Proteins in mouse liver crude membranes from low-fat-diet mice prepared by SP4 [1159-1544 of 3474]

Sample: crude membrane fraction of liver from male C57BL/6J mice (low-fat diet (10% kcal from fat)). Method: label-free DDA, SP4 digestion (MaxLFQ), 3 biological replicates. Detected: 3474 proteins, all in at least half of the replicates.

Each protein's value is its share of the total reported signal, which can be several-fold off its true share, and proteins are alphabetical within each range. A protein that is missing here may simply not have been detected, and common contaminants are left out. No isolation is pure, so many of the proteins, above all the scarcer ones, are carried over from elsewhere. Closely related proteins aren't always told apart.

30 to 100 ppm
symbol	name
Abca6	ATP-binding cassette sub-family A member 6
Abcb10	ATP-binding cassette sub-family B member 10, mitochondrial
Abcb4	Phosphatidylcholine translocator ABCB4
Abcg2	Broad substrate specificity ATP-binding cassette transporter ABCG2
Acacb	Acetyl-CoA carboxylase 2
Acot12	Acetyl-coenzyme A thioesterase
Acot2	Acyl-coenzyme A thioesterase 2, mitochondrial
Acot8	Acyl-coenzyme A thioesterase 8
Acp1	Low molecular weight phosphotyrosine protein phosphatase
Acp5	Tartrate-resistant acid phosphatase type 5
Acsm3	Acyl-coenzyme A synthetase ACSM3, mitochondrial
Actn3	Alpha-actinin-3
Actr1b	Beta-centractin
Acy1	Aminoacylase-1
Adh4	All-trans-retinol dehydrogenase [NAD(+)] ADH4
Adi1	Acireductone dioxygenase
Afg3l2	Mitochondrial inner membrane m-AAA protease component AFG3L2
Agpat2	1-acyl-sn-glycerol-3-phosphate acyltransferase beta
Agpat3	1-acyl-sn-glycerol-3-phosphate acyltransferase gamma
Ahsa1	Activator of 90 kDa heat shock protein ATPase homolog 1
Akr1e2	1,5-anhydro-D-fructose reductase
Alcam	CD166 antigen
Amy2a5	Pancreatic alpha-amylase 2a5
Anp32b	Acidic leucine-rich nuclear phosphoprotein 32 family member B
Apmap	Adipocyte plasma membrane-associated protein
Apoa5	Apolipoprotein A-V
Apob	Apolipoprotein B-100
Apoc1	Apolipoprotein C-I
Apoc2	Apolipoprotein C-II
Apoo	MICOS complex subunit Mic26
Arf5	ADP-ribosylation factor 5
Arf6	ADP-ribosylation factor 6
Arl6ip1	ADP-ribosylation factor-like protein 6-interacting protein 1
Arl8b	ADP-ribosylation factor-like protein 8B
Armc1	Armadillo repeat-containing protein 1
As3mt	Arsenite methyltransferase
Asah1	Acid ceramidase
Asgr2	Asialoglycoprotein receptor 2
Asph	Aspartyl/asparaginyl beta-hydroxylase
Atic	Bifunctional purine biosynthesis protein ATIC
Atl2	Atlastin-2
Atp1b3	Sodium/potassium-transporting ATPase subunit beta-3
Atp6v1a	V-type proton ATPase catalytic subunit A
Atp6v1b2	V-type proton ATPase subunit B, brain isoform
Auh	Methylglutaconyl-CoA hydratase, mitochondrial
Banf1	Barrier-to-autointegration factor
Blmh	Bleomycin hydrolase
Calu	Calumenin
Cand1	Cullin-associated NEDD8-dissociated protein 1
Carhsp1	Calcium-regulated heat stable protein 1
Cd1d1	Antigen-presenting glycoprotein CD1d1
Cd81	CD81 antigen
Cd82	CD82 antigen
Ces1c	Carboxylesterase 1C
Ces1e	Carboxylesterase 1E
Ces2c	Acylcarnitine hydrolase
Cfh	Complement factor H
Ckmt2	Creatine kinase S-type, mitochondrial
Clic4	Chloride intracellular channel protein 4
Cltb	Clathrin light chain B
Cluh	Clustered mitochondria protein homolog
Coq3	Ubiquinone biosynthesis O-methyltransferase, mitochondrial
Coro1b	Coronin-1B
Coro1c	Coronin-1C
Cotl1	Coactosin-like protein
Cox7a1	Cytochrome c oxidase subunit 7A1, mitochondrial
Cpne3	Copine-3
Cpq	Carboxypeptidase Q
Crip2	Cysteine-rich protein 2
Cse1l	Exportin-2
Csnk2a1	Casein kinase II subunit alpha
Csnk2b	Casein kinase II subunit beta
Ctnnb1	Catenin beta-1
Ctnnd1	Catenin delta-1
Cyp20a1	Cytochrome P450 20A1
Cyp2j5	Cytochrome P450 2J5
Cyp3a25	Cytochrome P450 3A25
Cyp4v2	Cytochrome P450 4V2
Cyp7b1	Cytochrome P450 7B1
Dag1	Dystroglycan 1
Dcakd	Dephospho-CoA kinase domain-containing protein
Dcn	Decorin
Dctn1	Dynactin subunit 1
Ddc	Aromatic-L-amino-acid decarboxylase
Ddi2	Protein DDI1 homolog 2
Dera	Deoxyribose-phosphate aldolase
Derl1	Derlin-1
Derl2	Derlin-2
Des	Desmin
Dhrs7	Dehydrogenase/reductase SDR family member 7
Dhx9	ATP-dependent RNA helicase A
Dnaja2	DnaJ homolog subfamily A member 2
Dnaja3	DnaJ homolog subfamily A member 3, mitochondrial
Dnajb11	DnaJ homolog subfamily B member 11
Dpp3	Dipeptidyl peptidase 3
Dpysl2	Dihydropyrimidinase-related protein 2
Dusp3	Dual specificity protein phosphatase 3
Dync1h1	Cytoplasmic dynein 1 heavy chain 1
Dynlrb1	Dynein light chain roadblock-type 1
Ece1	Endothelin-converting enzyme 1
Echdc1	Ethylmalonyl-CoA decarboxylase
Edf1	Endothelial differentiation-related factor 1
Ehd3	EH domain-containing protein 3
Eif3a	Eukaryotic translation initiation factor 3 subunit A
Eif3b	Eukaryotic translation initiation factor 3 subunit B
Eif3c	Eukaryotic translation initiation factor 3 subunit C
Eif3d	Eukaryotic translation initiation factor 3 subunit D
Eif3e	Eukaryotic translation initiation factor 3 subunit E
Eif3g	Eukaryotic translation initiation factor 3 subunit G
Eif3h	Eukaryotic translation initiation factor 3 subunit H
Eif3l	Eukaryotic translation initiation factor 3 subunit L
Eif4b	Eukaryotic translation initiation factor 4B
Eif4g1	Eukaryotic translation initiation factor 4 gamma 1
Eif4h	Eukaryotic translation initiation factor 4H
Elk3	ETS domain-containing protein Elk-3
Elob	Elongin-B
Eloc	Elongin-C
Emc2	ER membrane protein complex subunit 2
Emc7	Endoplasmic reticulum membrane protein complex subunit 7
Eml2	Echinoderm microtubule-associated protein-like 2
Endog	Endonuclease G, mitochondrial
Enpep	Glutamyl aminopeptidase
Ergic1	Endoplasmic reticulum-Golgi intermediate compartment protein 1
Erp29	Endoplasmic reticulum resident protein 29
Etf1	Eukaryotic peptide chain release factor subunit 1
Etnppl	Ethanolamine-phosphate phospho-lyase
F2	Prothrombin
Fam136a	Protein FAM136A
Fermt2	Fermitin family homolog 2
Fkbp2	Peptidyl-prolyl cis-trans isomerase FKBP2
Fkbp4	Peptidyl-prolyl cis-trans isomerase FKBP4
Fkbp8	Peptidyl-prolyl cis-trans isomerase FKBP8
Fmo2	Dimethylaniline monooxygenase [N-oxide-forming] 2
Fth1	Ferritin heavy chain
G3bp2	Ras GTPase-activating protein-binding protein 2
Gck	Hexokinase-4
Gfer	FAD-linked sulfhydryl oxidase ALR
Gjb1	Gap junction beta-1 protein
Glrx	Glutaredoxin-1
Gna11	Guanine nucleotide-binding protein subunit alpha-11
Gng12	Guanine nucleotide-binding protein G(I)/G(S)/G(O) subunit gamma-12
Gosr1	Golgi SNAP receptor complex member 1
Gpam	Glycerol-3-phosphate acyltransferase 1, mitochondrial
Gsn	Gelsolin
Gspt1	Eukaryotic peptide chain release factor GTP-binding subunit ERF3A
Gstm7	Glutathione S-transferase Mu 7
Gusb	Beta-glucuronidase
H1-1	Histone H1.1
H1-5	Histone H1.5
H2-Q10	H-2 class I histocompatibility antigen, Q10 alpha chain
Hao1	2-Hydroxyacid oxidase 1
Hdhd3	Haloacid dehalogenase-like hydrolase domain-containing protein 3
Higd1a	HIG1 domain family member 1A, mitochondrial
Hmga1	High mobility group protein HMG-I/HMG-Y
Hmgn5	High mobility group nucleosome-binding domain-containing protein 5
Hnmt	Histamine N-methyltransferase
Hprt1	Hypoxanthine-guanine phosphoribosyltransferase
Hrg	Histidine-rich glycoprotein
Hspa1b	Heat shock 70 kDa protein 1B
Hspg2	Basement membrane-specific heparan sulfate proteoglycan core protein
Iars1	Isoleucine--tRNA ligase, cytoplasmic
Iars2	Isoleucine--tRNA ligase, mitochondrial
Idi1	Isopentenyl-diphosphate Delta-isomerase 1
Ifi35	Interferon-induced 35 kDa protein homolog
Ipo4	Importin-4
Irgm1	Immunity-related GTPase family M protein 1
Iscu	Iron-sulfur cluster assembly enzyme ISCU
Itga1	Integrin alpha-1
Itih2	Inter-alpha-trypsin inhibitor heavy chain H2
Khdrbs1	KH domain-containing, RNA-binding, signal transduction-associated protein 1
Khsrp	Far upstream element-binding protein 2
Kng1	Kininogen-1
Kpnb1	Importin subunit beta-1
Kras	GTPase KRas
Kyat1	Kynurenine--oxoglutarate transaminase 1
L2hgdh	L-2-hydroxyglutarate dehydrogenase, mitochondrial
Lasp1	LIM and SH3 domain protein 1
Lcp1	Plastin-2
Ldb3	LIM domain-binding protein 3
Lhpp	Phospholysine phosphohistidine inorganic pyrophosphate phosphatase
Lin7c	Protein lin-7 homolog C
Lipa	Lysosomal acid lipase/cholesteryl ester hydrolase
Lipt1	Lipoyl amidotransferase LIPT1, mitochondrial
Lman2	Vesicular integral-membrane protein VIP36
Lmnb2	Lamin-B2
Lonp2	Lon protease homolog 2, peroxisomal
Lta4h	Leukotriene A-4 hydrolase
M6pr	Cation-dependent mannose-6-phosphate receptor
Macrod1	ADP-ribose glycohydrolase MACROD1
Man2b1	Lysosomal alpha-mannosidase
Map1s	Microtubule-associated protein 1S
Mars1	Methionine--tRNA ligase, cytoplasmic
Masp2	Mannan-binding lectin serine protease 2
Mat2a	S-adenosylmethionine synthase isoform type-2
Mavs	Mitochondrial antiviral-signaling protein
Mbl2	Mannose-binding protein C
Mcee	Methylmalonyl-CoA epimerase, mitochondrial
Mcfd2	Multiple coagulation factor deficiency protein 2 homolog
Mcts1	Malignant T-cell-amplified sequence 1
Mecr	Enoyl-[acyl-carrier-protein] reductase, mitochondrial
Micos10	MICOS complex subunit Mic10
Mix23	Protein MIX23
Mlxipl	Carbohydrate-responsive element-binding protein
Mocs1	Molybdenum cofactor biosynthesis protein 1
Mpi	Mannose-6-phosphate isomerase
Mrc1	Macrophage mannose receptor 1
Mrpl15	Large ribosomal subunit protein uL15m
Mrpl23	Large ribosomal subunit protein uL23m
Mrpl27	Large ribosomal subunit protein bL27m
Mrpl28	Large ribosomal subunit protein bL28m
Mrpl39	Large ribosomal subunit protein mL39
Mrpl46	Large ribosomal subunit protein mL46
Mrps11	Small ribosomal subunit protein uS11m
Mrps12	Small ribosomal subunit protein uS12m
Mrps22	Small ribosomal subunit protein mS22
Mrps23	Small ribosomal subunit protein mS23
Mrps5	Small ribosomal subunit protein uS5m
Msn	Moesin
Mtdh	Protein LYRIC
Mtnd5	NADH-ubiquinone oxidoreductase chain 5
Mtpn	Myotrophin
Mtx2	Metaxin-2
Myh10	Myosin-10
Myh11	Myosin-11
Myh4	Myosin-4
Myl12b	Myosin regulatory light chain 12B
Myo1b	Unconventional myosin-Ib
Myo1c	Unconventional myosin-Ic
Naa50	N-alpha-acetyltransferase 50
Naga	Alpha-N-acetylgalactosaminidase
Nap1l1	Nucleosome assembly protein 1-like 1
Nars1	Asparagine--tRNA ligase, cytoplasmic
Naxd	ATP-dependent (S)-NAD(P)H-hydrate dehydratase
Nceh1	Neutral cholesterol ester hydrolase 1
Nfs1	Cysteine desulfurase
Nop56	Nucleolar protein 56
Npc2	NPC intracellular cholesterol transporter 2
Nt5e	5'-nucleotidase
Nucks1	Nuclear ubiquitous casein and cyclin-dependent kinase substrate 1
Nudt14	Uridine diphosphate glucose pyrophosphatase NUDT14
Ociad1	OCIA domain-containing protein 1
Ola1	Obg-like ATPase 1
Osbpl1a	Oxysterol-binding protein-related protein 1
Oxsm	3-oxoacyl-[acyl-carrier-protein] synthase, mitochondrial
P01878	Ig alpha chain C region
P06330	Ig heavy chain V region AC38 205.12
Pacsin2	Protein kinase C and casein kinase substrate in neurons protein 2
Paics	Bifunctional phosphoribosylaminoimidazole carboxylase/phosphoribosylaminoimidazole succinocarboxamide synthetase
Pals2	Protein PALS2
Pctp	Phosphatidylcholine transfer protein
Pcyt1a	Choline-phosphate cytidylyltransferase A
Pdcd6	Programmed cell death protein 6
Pdhx	Pyruvate dehydrogenase protein X component, mitochondrial
Pex11a	Peroxisomal membrane protein 11A
Pex14	Peroxisomal membrane protein PEX14
Pgrmc2	Membrane-associated progesterone receptor component 2
Picalm	Phosphatidylinositol-binding clathrin assembly protein
Pigr	Polymeric immunoglobulin receptor
Pip4k2c	Phosphatidylinositol 5-phosphate 4-kinase type-2 gamma
Pitpnb	Phosphatidylinositol transfer protein beta isoform
Plg	Plasminogen
Plin3	Perilipin-3
Pmm2	Phosphomannomutase 2
Pon2	Serum paraoxonase/arylesterase 2
Ppif	Peptidyl-prolyl cis-trans isomerase F, mitochondrial
Ppm1a	Protein phosphatase 1A
Ppp1r7	Protein phosphatase 1 regulatory subunit 7
Ppp2ca	Serine/threonine-protein phosphatase 2A catalytic subunit alpha isoform
Ppp2r5c	Serine/threonine-protein phosphatase 2A 56 kDa regulatory subunit gamma isoform
Ppp4r4	Serine/threonine-protein phosphatase 4 regulatory subunit 4
Preb	Guanine nucleotide-exchange factor SEC12
Prkar2a	cAMP-dependent protein kinase type II-alpha regulatory subunit
Prpf19	Pre-mRNA-processing factor 19
Prrc1	Protein PRRC1
Prxl2a	Peroxiredoxin-like 2A
Psmb8	Proteasome subunit beta type-8
Psmd5	26S proteasome non-ATPase regulatory subunit 5
Psmd8	26S proteasome non-ATPase regulatory subunit 8
Psmd9	26S proteasome non-ATPase regulatory subunit 9
Ptges2	Prostaglandin E synthase 2
Ptgr2	Prostaglandin reductase 2
Qars1	Glutamine--tRNA ligase
Rab5c	Ras-related protein Rab-5C
Rad23b	UV excision repair protein RAD23 homolog B
Ralb	Ras-related protein Ral-B
Raly	RNA-binding protein Raly
Ranbp1	Ran-specific GTPase-activating protein
Rer1	Protein RER1
Rmdn2	Regulator of microtubule dynamics protein 2
Rps27l	Small ribosomal subunit protein eS27-like
Rtn3	Reticulon-3
Rtn4ip1	NAD(P)H oxidoreductase RTN4IP1, mitochondrial
Ruvbl1	RuvB-like 1
Safb2	Scaffold attachment factor B2
Sars1	Serine--tRNA ligase, cytoplasmic
Sart3	Spliceosome associated factor 3, U4/U6 recycling protein
Sbds	Ribosome maturation protein SBDS
Scly	Selenocysteine lyase
Sco1	Protein SCO1 homolog, mitochondrial
Sco2	Protein SCO2 homolog, mitochondrial
Sdf2l1	Stromal cell-derived factor 2-like protein 1
Sdhd	Succinate dehydrogenase [ubiquinone] cytochrome b small subunit, mitochondrial
Sec11a	Signal peptidase complex catalytic subunit SEC11A
Sec24a	Protein transport protein Sec24A
Sec62	Translocation protein SEC62
Sec63	Translocation protein SEC63 homolog
Selenbp2	Selenium-binding protein 2
Septin2	Septin-2
Serpina1d	Alpha-1-antitrypsin 1-4
Sfxn2	Sideroflexin-2
Sgpl1	Sphingosine-1-phosphate lyase 1
Shpk	Sedoheptulokinase
Sigmar1	Sigma non-opioid intracellular receptor 1
Sirt5	NAD-dependent protein deacylase sirtuin-5, mitochondrial
Slc22a1	Solute carrier family 22 member 1
Slc25a12	Electrogenic aspartate/glutamate antiporter SLC25A12, mitochondrial
Slc25a21	Mitochondrial 2-oxodicarboxylate carrier
Slc25a25	Mitochondrial adenyl nucleotide antiporter SLC25A25
Slc25a4	ADP/ATP translocase 1
Slc31a1	High affinity copper uptake protein 1
Slc35a3	UDP-N-acetylglucosamine transporter
Slc39a7	Zinc transporter SLC39A7
Slc6a12	Sodium- and chloride-dependent betaine transporter
Slirp	SRA stem-loop-interacting RNA-binding protein, mitochondrial
Smarca5	SWI/SNF-related matrix-associated actin-dependent regulator of chromatin subfamily A member 5
Snrpa	U1 small nuclear ribonucleoprotein A
Snrpb2	U2 small nuclear ribonucleoprotein B''
Snrpe	Small nuclear ribonucleoprotein E
Snrpf	Small nuclear ribonucleoprotein F
Snx2	Sorting nexin-2
Spcs3	Signal peptidase complex subunit 3
Sqor	Sulfide:quinone oxidoreductase, mitochondrial
Sri	Sorcin
Srprb	Signal recognition particle receptor subunit beta
Srsf1	Serine/arginine-rich splicing factor 1
Srsf7	Serine/arginine-rich splicing factor 7
Ssb	Lupus La protein homolog
Stat1	Signal transducer and activator of transcription 1
Stbd1	Starch-binding domain-containing protein 1
Stoml2	Stomatin-like protein 2, mitochondrial
Sts	Steryl-sulfatase
Sult1d1	Sulfotransferase 1 family member D1
Synj2bp	Synaptojanin-2-binding protein
Tagln2	Transgelin-2
Tango2	Transport and Golgi organization 2 homolog
Tbca	Tubulin-specific chaperone A
Tcf25	Ribosome quality control complex subunit TCF25
Tfam	Transcription factor A, mitochondrial
Tfrc	Transferrin receptor protein 1
Thrsp	Thyroid hormone-inducible hepatic protein
Timm44	Mitochondrial import inner membrane translocase subunit TIM44
Timm8b	Mitochondrial import inner membrane translocase subunit Tim8 B
Timm9	Mitochondrial import inner membrane translocase subunit Tim9
Tln1	Talin-1
Tmed5	Transmembrane emp24 domain-containing protein 5
Tmem11	Transmembrane protein 11, mitochondrial
Tmem135	Transmembrane protein 135
Tnni2	Troponin I, fast skeletal muscle
Tnnt3	Troponin T, fast skeletal muscle
Tomm40	Mitochondrial import receptor subunit TOM40 homolog
Top1	DNA topoisomerase 1
Tor1aip1	Torsin-1A-interacting protein 1
Tor1aip2	Torsin-1A-interacting protein 2
Tpd52l2	Tumor protein D54
Tpm2	Tropomyosin beta chain
Tpmt	Thiopurine S-methyltransferase
Tra2b	Transformer-2 protein homolog beta
Ttc39c	Tetratricopeptide repeat protein 39C
Twf1	Twinfilin-1
Txndc12	Thioredoxin domain-containing protein 12
Txndc17	Thioredoxin domain-containing protein 17
Txnrd1	Thioredoxin reductase 1, cytoplasmic
Txnrd2	Thioredoxin reductase 2, mitochondrial
Ube2g2	Ubiquitin-conjugating enzyme E2 G2
Ube2v1	Ubiquitin-conjugating enzyme E2 variant 1
Ufm1	Ubiquitin-fold modifier 1
Uggt1	UDP-glucose:glycoprotein glucosyltransferase 1
Ugt1a9	UDP-glucuronosyltransferase 1A9
Ugt3a1	UDP-glucuronosyltransferase 3A1
Upf1	Regulator of nonsense transcripts 1
Uso1	General vesicular transport factor p115
Usp5	Ubiquitin carboxyl-terminal hydrolase 5
Vps35	Vacuolar protein sorting-associated protein 35
Wdr81	WD repeat-containing protein 81
Ywhah	14-3-3 protein eta
Zmpste24	CAAX prenyl protease 1 homolog